Arabidopsis thaliana AAO1 – Indole-3-acetaldehyde oxidase

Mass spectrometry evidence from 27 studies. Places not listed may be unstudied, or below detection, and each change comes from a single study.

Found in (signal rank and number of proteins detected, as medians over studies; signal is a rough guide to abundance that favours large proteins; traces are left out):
- seed | rank 420 of 1400 (3 studies, 330 to 650)
- root | rank 910 of 5700 (6 studies, 600 to 1500)
- dry seed | rank 1000 of 2800 (1 study)
- whole plant | rank 2200 of 4900 (3 studies, 1900 to 4200)
- seedling | rank 2600 of 5400 (8 studies, middle half 1700 to 3200)

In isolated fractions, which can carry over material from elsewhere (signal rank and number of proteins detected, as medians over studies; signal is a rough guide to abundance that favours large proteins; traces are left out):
- hypocotyl, cytosol | rank 500 of 2900 (1 study)
- seed, monosomes | rank 760 of 6300 (1 study)
- seed, polysomes | rank 790 of 5300 (1 study)

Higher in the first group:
- leaves of mature rosette of Arabidopsis thaliana | ciaf1-1 mutant vs wild type Col-0 | 1.4-fold (n=2)
- seeds of Arabidopsis thaliana accession Cvi-0 vs seeds of Arabidopsis thaliana accession Col-0 | Cvi-0 vs Col-0, imbibed seeds, monosomal fraction | 4.6-fold (n=3)
- seeds of Arabidopsis thaliana accession Cvi-0 vs seeds of Arabidopsis thaliana accession Col-0 | Cvi-0 vs Col-0, imbibed seeds, polysomal fraction | 2.9-fold (n=3)
- 10-day-old Arabidopsis thaliana Col-0 seedlings grown in liquid culture | flg22 (16 h) vs untreated | 1.7-fold (n=4)
- whole Arabidopsis thaliana plants | var1-1 mutant vs wild type, under cold stress at 12 °C | 2.8-fold (n=3)
- Arabidopsis thaliana cell suspension cultures | light-grown vs dark-grown | 78-fold (n=4)
- Arabidopsis thaliana Col-0 plants | nitrogen starvation vs control with nitrogen | 2.8-fold (n=4)
- Arabidopsis thaliana plants | nitrogen starvation vs control with nitrogen, in atg5 knockout | 3.5-fold (n=4)
- Arabidopsis thaliana plants | nitrogen starvation vs control with nitrogen, in atg7 knockout | 3.6-fold (n=4)
- Arabidopsis thaliana plants | nitrogen starvation vs control with nitrogen, in atg8 nine-gene mutant | 3.8-fold (n=4)

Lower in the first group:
- seeds of Arabidopsis thaliana Col-0 | 48 h vs 26 h after imbibition | 2.8-fold (n=3)
- seeds of Arabidopsis thaliana Col-0 | 72 h vs 48 h after imbibition | 4.5-fold (n=3)